**Metabolites identified in erastin-resistant human SNU-668 gastric cancer cells**

SNU-668 is a human gastric cancer cell line. Here it was made resistant to erastin, a drug that blocks the cystine/glutamate antiporter system xc− and so triggers ferroptosis, an iron-dependent cell death driven by lipid peroxidation. The resistant cells carried either a control shRNA or an shRNA against ESRP1, an RNA-binding protein that the study links to ferroptosis resistance through mitochondrial respiration. Both groups are pooled here, and the extracts were analysed by untargeted LC-MS/MS.

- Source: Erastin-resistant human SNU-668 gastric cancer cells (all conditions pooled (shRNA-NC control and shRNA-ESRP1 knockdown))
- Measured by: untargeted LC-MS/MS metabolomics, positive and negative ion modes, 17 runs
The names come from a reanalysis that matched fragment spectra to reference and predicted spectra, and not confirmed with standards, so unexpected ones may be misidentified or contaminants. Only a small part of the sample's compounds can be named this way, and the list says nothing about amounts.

name	runs seen in
Citrulline	17/17
Pantothenic acid	17/17
Asp-Phe	15/17
N6-Succinyl-AMP	13/17
Tryptophan	13/17
Glutamine	11/17
3'-AMP	9/17
IMP	9/17
N-Acetylmethionine	9/17
Phenylalanine	9/17
Tyrosine	9/17
3'-Dephosphocoenzyme A	8/17
5'-Methylthioadenosine	8/17
Aspartic acid	8/17
CAR 2:0	8/17
Choline	8/17
Glutamic acid	8/17
Glycerophosphocholine	8/17
Histidine	8/17
Inosine	8/17
Methionine	8/17
N1-Acetylspermidine	8/17
Nicotinamide	8/17
Phenylacetylglycine	8/17
Phosphocholine	8/17
S-Adenosylmethionine	8/17
Cysteine	7/17
Spermidine	7/17
N1-Acetylspermine	6/17
Proline	5/17
Arginine	4/17
UDP	4/17
6-Phosphogluconic acid	3/17
CDP-choline	3/17
Guanosine	3/17
Serine	3/17
N6-Succinyladenosine	2/17

Several steps of the methionine cycle and polyamine pathway appear together: S-adenosylmethionine, 5'-methylthioadenosine, spermidine, and the acetylated polyamines N1-acetylspermidine and N1-acetylspermine. The list also holds most intermediates of phosphatidylcholine synthesis and turnover, namely choline, phosphocholine, CDP-choline and glycerophosphocholine. Names come from spectral library matching alone, so this short list misses many major cellular metabolites.